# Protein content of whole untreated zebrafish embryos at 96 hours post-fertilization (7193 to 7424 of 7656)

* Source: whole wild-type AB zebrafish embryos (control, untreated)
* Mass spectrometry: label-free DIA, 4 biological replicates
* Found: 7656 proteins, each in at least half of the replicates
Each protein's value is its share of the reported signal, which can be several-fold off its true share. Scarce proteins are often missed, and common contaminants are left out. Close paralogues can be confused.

| Symbol | Name | Abundance (ppm) | Found in |
| --- | --- | --- | --- |
| LOC101886030 | Copine-8 | 2.8 | 4/4 |
| cb310 | Neuromodulin | 2.8 | 2/4 |
| pak1ip1 | p21-activated protein kinase-interacting protein 1-like | 2.8 | 3/4 |
| si:dkey-105h12.4 | Glucuronokinase with putative uridyl pyrophosphorylase | 2.8 | 4/4 |
| col21a1 | Collagen alpha-1(XXI) chain-like isoform X1 | 2.8 | 4/4 |
| tmem106c | Transmembrane protein 106C | 2.8 | 3/4 |
| tapt1 | Transmembrane anterior posterior transformation protein 1 homolog | 2.8 | 3/4 |
| gfralpha1a | GDNF family receptor alpha | 2.8 | 2/4 |
| apaf1 | Apoptotic protease-activating factor 1 | 2.8 | 3/4 |
| pcdh19 | Protocadherin-19 | 2.8 | 4/4 |
| slc25a3a | Solute carrier family 25 member 3 | 2.8 | 4/4 |
| fc50c03 | Origin recognition complex subunit 4 | 2.8 | 3/4 |
| zgc:174910 | RNA helicase | 2.8 | 4/4 |
| fe02h09 | Peroxisomal membrane protein 4 | 2.8 | 2/4 |
| im:7158298 | Solute carrier organic anion transporter family member | 2.8 | 4/4 |
| dZ52I16.4 | Cystic fibrosis transmembrane conductance regulator | 2.8 | 4/4 |
| zgc:92156 | Decaprenyl-diphosphate synthase subunit 2 | 2.7 | 4/4 |
| D52 | Solute carrier family 2 member 15a | 2.7 | 4/4 |
| dyrk1b | dual-specificity kinase | 2.7 | 4/4 |
| tmcc1b | Transmembrane and coiled-coil domain family 1b | 2.7 | 4/4 |
| fbrs | Autism susceptibility gene 2 protein isoform X1 | 2.7 | 3/4 |
| pkhd1l1 | Fibrocystin-L isoform X1 | 2.7 | 4/4 |
| cyp2j21 | Cytochrome P450, family 2, subfamily P, polypeptide 9 | 2.7 | 4/4 |
| pde4ba | Phosphodiesterase | 2.7 | 3/4 |
| zgc:113386 | Ethanolamine kinase 2 | 2.7 | 4/4 |
| zgc:55690 | Cyclin T2b | 2.7 | 4/4 |
| gpx8 | Probable glutathione peroxidase 8 | 2.7 | 3/4 |
| cd302 | CD302 antigen-like | 2.7 | 4/4 |
| cxxc1l | CXXC-type zinc finger protein 1 | 2.7 | 3/4 |
| cttnbp2nlb | CTTNBP2 N-terminal-like protein isoform X1 | 2.7 | 3/4 |
| dnttip1 | Deoxynucleotidyltransferase terminal-interacting protein 1 | 2.7 | 4/4 |
| im:6908424 | Retinol dehydrogenase 12, like | 2.7 | 4/4 |
| wu:fb52g04 | Deoxyhypusine synthase | 2.7 | 3/4 |
| Srfp1a | Secreted frizzled-related protein 1 | 2.7 | 4/4 |
| pak7 | non-specific serine/threonine protein kinase | 2.7 | 3/4 |
| msrb2 | Methionine-R-sulfoxide reductase B2, mitochondrial | 2.7 | 3/4 |
| zgc:112345 | Ribosomal RNA-processing protein 40 | 2.7 | 3/4 |
| p100 | Nuclear factor NF-kappa-B p100 subunit | 2.7 | 4/4 |
| si:ch73-302a13.2 | Glucocorticoid modulatory element-binding protein 2 | 2.7 | 4/4 |
| tbce | Tubulin-specific chaperone E | 2.7 | 4/4 |
| mbip | MAP3K12-binding inhibitory protein 1 | 2.7 | 3/4 |
| jcada | Junctional cadherin 5-associated a | 2.7 | 4/4 |
| glra1 | Glycine receptor subunit alphaZ1 | 2.7 | 4/4 |
| p2xr7 | P2X purinoceptor | 2.7 | 3/4 |
| wu:fc52e09 | Sidoreflexin | 2.6 | 4/4 |
| fhl3a | Four and a half LIM domains 3a | 2.6 | 3/4 |
| tead1b | Transcriptional enhancer factor TEF-5 isoform X2 | 2.6 | 3/4 |
| hlcs | Biotin--protein ligase | 2.6 | 4/4 |
| prdm10 | PR domain zinc finger protein 10 | 2.6 | 4/4 |
| ankrd13c | Ankyrin repeat domain-containing protein 13C | 2.6 | 3/4 |
| mypn | Myopalladin isoform X1 | 2.6 | 4/4 |
| LOC108180725 | Endonuclease domain-containing 1 protein-like | 2.6 | 2/4 |
| zgc:73312 | DNA repair protein XRCC4 isoform X1 | 2.6 | 4/4 |
| dennd5b | DENN domain-containing protein 5B | 2.6 | 4/4 |
| mlycd | Malonyl-CoA decarboxylase | 2.6 | 2/4 |
| fyco1a | FYVE and coiled-coil domain autophagy adaptor 1a | 2.6 | 4/4 |
| si:ch211-215k15.5 | Protein kinase-like domain-containing | 2.6 | 2/4 |
| im:7148473 | Uncharacterized protein LOC767645 | 2.6 | 4/4 |
| si:dkey-147f3.4 | Uncharacterized protein LOC553461 isoform X1 | 2.6 | 2/4 |
| si:ch211-220b11.1 | Tyrosine-protein kinase receptor | 2.6 | 4/4 |
| clint1b | Clathrin interactor 1-like isoform X1 | 2.6 | 3/4 |
| prr12b | Proline-rich 12b | 2.6 | 4/4 |
| phf6 | PHD finger protein 6 isoform X1 | 2.6 | 3/4 |
| zgc:110109 | Unconventional prefoldin RPB5 interactor 1 | 2.6 | 4/4 |
| LOC100007608 | Calmodulin-regulated spectrin-associated protein 3-like isoform X1 | 2.6 | 4/4 |
| arhgap23a | Rho GTPase-activating protein 23 isoform X1 | 2.6 | 4/4 |
| tspan36 | Tetraspanin-36 | 2.6 | 2/4 |
| zgc:66026 | ceramidase | 2.6 | 4/4 |
| abcb10 | ATP-binding cassette sub-family B member 10, mitochondrial | 2.6 | 4/4 |
| LOC568883 | Long-chain fatty acid transport protein 6-like | 2.6 | 2/4 |
| cep170b | Centrosomal protein of 170 kDa protein B isoform X1 | 2.6 | 4/4 |
| meak7 | MTOR-associated protein MEAK7 | 2.6 | 4/4 |
| MCT4b | Monocarboxylate transporter 4 isoform X1 | 2.6 | 3/4 |
| pou4f4 | POU domain protein | 2.6 | 4/4 |
| tnrc6c1 | Trinucleotide repeat-containing gene 6C protein isoform X1 | 2.6 | 4/4 |
| zfhx3a | Zinc finger homeobox protein 3 | 2.5 | 4/4 |
| pcdh2g28 | Protocadherin 2 gamma 28 precursor | 2.5 | 4/4 |
| si:dkeyp-15g12.2 | Ataxin-10 | 2.5 | 3/4 |
| D63 | 2-oxoglutarate and iron-dependent oxygenase domain-containing 1 | 2.5 | 3/4 |
| ptcd1 | Pentatricopeptide repeat domain 1 | 2.5 | 4/4 |
| wu:fd16a12 | E3 ubiquitin-protein ligase CBL | 2.5 | 4/4 |
| cdk16 | Cyclin-dependent kinase 16 isoform X1 | 2.5 | 4/4 |
| zgc:123305 | Zgc:123305 | 2.5 | 3/4 |
| LOC100333625 | DmX-like protein 1 | 2.5 | 3/4 |
| si:ch1073-157b13.1 | RNA methyltransferase | 2.5 | 3/4 |
| acvr2aa | Serine/threonine-protein kinase receptor | 2.5 | 3/4 |
| LOC110438288 | Arf-GAP with coiled-coil, ANK repeat and PH domain-containing protein | 2.5 | 4/4 |
| mpdz | Multiple PDZ domain protein isoform X1 | 2.5 | 4/4 |
| wdr51bl | Polypeptide N-acetylgalactosaminyltransferase | 2.5 | 2/4 |
| cobll1a | Cordon-bleu protein-like 1 isoform X1 | 2.5 | 4/4 |
| si:dkey-218n20.4 | Acyl-CoA thioesterase 13 | 2.5 | 3/4 |
| zgc:153772 | Bardet-Biedl syndrome 7 protein homolog | 2.5 | 2/4 |
| kidins220a | Kinase D-interacting substrate of 220 kDa isoform X1 | 2.5 | 3/4 |
| rnmtl1b | rRNA methyltransferase 3B, mitochondrial | 2.5 | 4/4 |
| inpp5b | phosphoinositide 5-phosphatase | 2.5 | 3/4 |
| trmu | Mitochondrial tRNA-specific 2-thiouridylase 1 | 2.5 | 2/4 |
| wu:fj14g08 | gamma-butyrobetaine dioxygenase | 2.5 | 3/4 |
| sult1st4 | Sulfotransferase | 2.5 | 2/4 |
| wfs1a | Wolframin | 2.5 | 4/4 |
| arfgef1 | Brefeldin A-inhibited guanine nucleotide-exchange protein 1 isoform X1 | 2.5 | 4/4 |
| si:ch211-116k3.1 | Anthrax toxin receptor | 2.5 | 4/4 |
| slc20a1b | Sodium-dependent phosphate transporter 1-B | 2.5 | 4/4 |
| stk24 | Serine/threonine kinase 24b (STE20 homolog, yeast) | 2.5 | 4/4 |
| selenon | Selenoprotein N | 2.5 | 4/4 |
| purab | Purine-rich element-binding protein Ab | 2.4 | 3/4 |
| gimap4 | GTPase IMAP family member 4 isoform X3 | 2.4 | 4/4 |
| cldnh | Claudin | 2.4 | 3/4 |
| ssh1a | protein-serine/threonine phosphatase | 2.4 | 3/4 |
| cunh18orf32 | UPF0729 protein C18orf32 homolog | 2.4 | 3/4 |
| hnf1ba | Hepatocyte nuclear factor 1-beta-A | 2.4 | 4/4 |
| zgc:56544 | Raftlin family member 2 | 2.4 | 4/4 |
| zgc:56547 | Upstream stimulatory factor 1 isoform X1 | 2.4 | 2/4 |
| si:dkey-19f23.3 | Si:dkey-19f23.3 | 2.4 | 3/4 |
| zgc:103658 | ADP-ribosylation factor-like protein 2 | 2.4 | 4/4 |
| smek2 | SMEK homolog 2, suppressor of mek1 (Dictyostelium) | 2.4 | 4/4 |
| si:ch211-126g16.11 | Hexosyltransferase | 2.4 | 2/4 |
| thbs1a | Thrombospondin-1 | 2.4 | 3/4 |
| im:7155132 | Family with sequence similarity 193 member A | 2.4 | 4/4 |
| ppip5k1a | Inositol hexakisphosphate and diphosphoinositol-pentakisphosphate kinase | 2.4 | 3/4 |
| st7 | Suppressor of tumorigenicity 7 protein homolog | 2.4 | 2/4 |
| ptk2ab | non-specific protein-tyrosine kinase | 2.4 | 4/4 |
| haao | 3-hydroxyanthranilate 3,4-dioxygenase | 2.4 | 3/4 |
| zgc:110180 | non-specific serine/threonine protein kinase | 2.4 | 3/4 |
| zgc:100897 | Guanine nucleotide binding protein (G protein), alpha 14 | 2.4 | 3/4 |
| pbx3a | Pre-B-cell leukemia transcription factor 3 isoform X1 | 2.4 | 4/4 |
| ttc3 | RING-type E3 ubiquitin transferase | 2.4 | 4/4 |
| zgc:158350 | Mex-3 RNA-binding family member B | 2.4 | 3/4 |
| LOC110440077 | Huntingtin-interacting protein 1-related protein-like isoform X1 | 2.4 | 4/4 |
| si:ch211-278b8.1 | MAP7 domain-containing 2a | 2.3 | 4/4 |
| plekhg4 | Pleckstrin homology domain-containing, family G (with RhoGef domain) member 4 | 2.3 | 4/4 |
| zgc:101016 | Uncharacterized protein C9orf85 homolog | 2.3 | 3/4 |
| zgc:85888 | Insulin-like growth factor-binding protein 7 precursor | 2.3 | 4/4 |
| spen | Msx2-interacting protein isoform X1 | 2.3 | 4/4 |
| LOC100333625 | DmX-like protein 1 | 2.3 | 4/4 |
| selenow2b | Selenoprotein W2b | 2.3 | 4/4 |
| lmbrd2b | G-protein coupled receptor-associated protein LMBRD2B | 2.3 | 2/4 |
| ston1 | General transcription factor IIA, 1-like | 2.3 | 2/4 |
| qsox2 | Sulfhydryl oxidase | 2.3 | 4/4 |
| CLN80 | Coilin | 2.3 | 4/4 |
| maf1 | Repressor of RNA polymerase III transcription MAF1 homolog | 2.3 | 4/4 |
| fgfbp1b | Fibroblast growth factor-binding protein 1 | 2.3 | 3/4 |
| si:dkey-222b8.1 | Mothers against decapentaplegic homolog | 2.3 | 2/4 |
| katnb1 | Katanin p80 WD40 repeat-containing subunit B1 | 2.3 | 3/4 |
| ankrd52 | Serine/threonine-protein phosphatase 6 regulatory ankyrin repeat subunit C | 2.3 | 4/4 |
| zgc:101007 | GRIP and coiled-coil domain-containing 1 | 2.3 | 3/4 |
| LOC101886796 | Uncharacterized protein LOC101886796 | 2.2 | 2/4 |
| rilpl1 | RILP-like protein 1 | 2.2 | 3/4 |
| dcakd | Dephospho-CoA kinase domain-containing protein | 2.2 | 4/4 |
| zgc:110421 | Transmembrane protein 128 | 2.2 | 3/4 |
| pdp2 | Putative pyruvate dehydrogenase phosphatase isoenzyme 2 | 2.2 | 4/4 |
| pgghg | Protein-glucosylgalactosylhydroxylysine glucosidase | 2.2 | 2/4 |
| hoxc6a | Homeobox protein Hox-C6a | 2.2 | 3/4 |
| prmt7 | Protein arginine N-methyltransferase 7 | 2.2 | 4/4 |
| upf3b | Regulator of nonsense transcripts 3B | 2.2 | 4/4 |
| fi26b03 | Mesoderm induction early response 1b | 2.2 | 4/4 |
| entpd4 | Ectonucleoside triphosphate diphosphohydrolase 4 isoform X1 | 2.2 | 2/4 |
| egfr | Receptor protein-tyrosine kinase | 2.2 | 3/4 |
| stbd1 | Starch-binding domain-containing protein 1 isoform X1 | 2.2 | 3/4 |
| enpp2 | Ectonucleotide pyrophosphatase/phosphodiesterase family member 2 isoform X1 | 2.2 | 2/4 |
| dnmt3aa | DNA (cytosine-5-)-methyltransferase | 2.2 | 4/4 |
| tmem30a | Cell cycle control protein | 2.2 | 4/4 |
| wu:fc45f08 | Protocadherin 2 gamma 12 precursor | 2.2 | 3/4 |
| arfip2b | Arfaptin-2 isoform X1 | 2.2 | 3/4 |
| dock3 | Dedicator of cytokinesis protein 3 isoform X1 | 2.2 | 2/4 |
| ccdc174 | Coiled-coil domain-containing protein 174 isoform X1 | 2.2 | 3/4 |
| zgc:76925 | Epidermal retinal dehydrogenase 2 | 2.2 | 4/4 |
| si:dkey-158b13.1 | Si:dkey-158b13.1 | 2.2 | 4/4 |
| zgc:63899 | Mitochondrial uncoupling protein 4 | 2.2 | 2/4 |
| fi47a12 | Solute carrier family 43 (Amino acid system L transporter), member 1a | 2.2 | 2/4 |
| hdac12 | Histone deacetylase 12 | 2.1 | 2/4 |
| si:dkey-4c23.3 | Vitellogenin | 2.1 | 3/4 |
| cbx3b | Chromobox homolog 3b | 2.1 | 4/4 |
| cb33 | Kin of IRRE-like protein 2 precursor | 2.1 | 3/4 |
| si:dkey-22o22.2 | Neural-cadherin | 2.1 | 4/4 |
| im:7136725 | Zinc finger MYM-type protein 4 isoform X2 | 2.1 | 4/4 |
| zgc:154075 | Uncharacterized protein LOC556929 | 2.1 | 4/4 |
| LOC100004331 | Histidine ammonia-lyase | 2.1 | 2/4 |
| kif21a | Kinesin family member 21A | 2.1 | 4/4 |
| smg8 | Nonsense-mediated mRNA decay factor SMG8 | 2.1 | 4/4 |
| tgoln2 | Si:ch1073-392o20.2 | 2.1 | 4/4 |
| rin3 | Ras and Rab interactor 3 | 2.1 | 4/4 |
| ankrd46a | Ankyrin repeat domain 46a | 2.1 | 3/4 |
| ephb3b | receptor protein-tyrosine kinase | 2.1 | 4/4 |
| im:7137600 | Thioredoxin domain-containing 11 | 2.1 | 4/4 |
| usp28 | Ubiquitin carboxyl-terminal hydrolase 28 isoform X1 | 2.1 | 4/4 |
| si:ch211-225h9.1 | Mitogen-activated protein kinase kinase kinase 7 | 2.1 | 3/4 |
| arhgef10 | Rho guanine nucleotide exchange factor 10 isoform X1 | 2.1 | 3/4 |
| LOC100534785 | WD repeat-containing protein 48 | 2.1 | 3/4 |
| cb198 | mRNA decay activator protein ZFP36 | 2.1 | 4/4 |
| commd10 | COMM domain-containing protein 10 | 2.1 | 3/4 |
| si:rp71-1c10.1 | E3 ubiquitin protein ligase | 2.1 | 4/4 |
| minpp1 | Multiple inositol polyphosphate phosphatase 1 | 2.1 | 2/4 |
| trip13 | Pachytene checkpoint protein 2 homolog | 2 | 4/4 |
| LOC110440135 | Alpha-actinin-2-like | 2 | 3/4 |
| nlgn4a | Neuroligin-4, X-linked isoform X1 | 2 | 4/4 |
| zgc:111911 | Slit homolog 3 (Drosophila) | 2 | 3/4 |
| zgc:158644 | R3H domain-containing protein 4 | 2 | 4/4 |
| wasf1 | Wiskott-Aldrich syndrome protein family member | 2 | 4/4 |
| zgc:77250 | DNA-directed RNA polymerase III subunit RPC4 | 2 | 4/4 |
| marchf5 | E3 ubiquitin-protein ligase MARCHF5 | 2 | 4/4 |
| col28a2b | Collagen alpha-1(XXVIII) chain | 2 | 4/4 |
| tbc1d8b | TBC1 domain family member 8B | 2 | 2/4 |
| lrrc8a | Leucine rich repeat containing 8 family, member A | 2 | 2/4 |
| cd163 | Tetraspanin | 2 | 3/4 |
| stab1 | FEEL-1 | 2 | 3/4 |
| si:dkey-7o6.3 | Amine oxidase | 1.9 | 4/4 |
| map3k15 | mitogen-activated protein kinase kinase kinase | 1.9 | 4/4 |
| IA-2[b] | Protein tyrosine phosphatase receptor type N2 | 1.9 | 3/4 |
| eps15 | Epidermal growth factor receptor pathway substrate 15 | 1.9 | 4/4 |
| frmd4ba | FERM domain-containing protein 4B isoform X1 | 1.9 | 4/4 |
| cb600 | Signal-induced proliferation-associated 1-like 1 | 1.9 | 4/4 |
| mindy1 | Ubiquitin carboxyl-terminal hydrolase MINDY-1 | 1.9 | 4/4 |
| fi15c05 | PDZ and LIM domain 2 (mystique) | 1.9 | 4/4 |
| atp2b1b | Calcium-transporting ATPase | 1.9 | 4/4 |
| ttyh3a | Protein tweety homolog | 1.9 | 4/4 |
| lrrfip1b | Leucine-rich repeat flightless-interacting protein 2 isoform X1 | 1.9 | 3/4 |
| cox20 | Cytochrome c oxidase assembly protein COX20, mitochondrial | 1.9 | 4/4 |
| si:ch211-196c10.15 | Si:ch211-196c10.15 | 1.9 | 4/4 |
| zgc:153698 | RNA-binding motif, single stranded-interacting protein | 1.9 | 2/4 |
| dip2ba | Disco-interacting protein 2 homolog B-A | 1.9 | 3/4 |
| glsb | glutaminase | 1.9 | 3/4 |
| pik3c2a | Phosphatidylinositol 4-phosphate 3-kinase C2 domain-containing subunit alpha isoform X2 | 1.9 | 4/4 |
| zgc:56706 | Ankyrin repeat domain-containing protein 22 | 1.9 | 4/4 |
| aven | Cell death regulator Aven isoform X1 | 1.9 | 2/4 |
| zgc:162297 | Uncharacterized protein LOC555865 | 1.9 | 4/4 |
| ephb6 | receptor protein-tyrosine kinase | 1.9 | 3/4 |
| hirip5 | NFU1 iron-sulfur cluster scaffold homolog, mitochondrial | 1.9 | 3/4 |
| si:dkey-119f1.1 | Si:dkey-119f1.1 | 1.9 | 3/4 |
| ncapg2 | Condensin-2 complex subunit G2 | 1.9 | 2/4 |
| coa5 | Cytochrome c oxidase assembly factor 5 | 1.9 | 3/4 |
| si:ch211-222h17.4 | TUB-like protein 4a | 1.9 | 3/4 |
| rnut1 | Snurportin-1 | 1.9 | 4/4 |